LOC106558887 – Ribosomal_L23eN domain-containing protein in Canis lupus [E2QZG2]

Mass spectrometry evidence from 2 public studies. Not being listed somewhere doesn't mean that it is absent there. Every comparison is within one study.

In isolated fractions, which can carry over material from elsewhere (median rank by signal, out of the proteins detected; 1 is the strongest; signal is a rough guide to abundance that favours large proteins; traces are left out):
dog uterine stromal cells, extracellular vesicles [rank 130 of 2200 (1 study)]
cecum, mucus [rank 220 of 2700 (1 study)]
duodenum, mucus [rank 260 of 3300 (1 study)]
jejunum, mucus [rank 270 of 3500 (1 study)]
proximal colon, mucus [rank 340 of 3200 (1 study)]
ileum, mucus [rank 340 of 3100 (1 study)]
distal colon, mucus [rank 430 of 3600 (1 study)]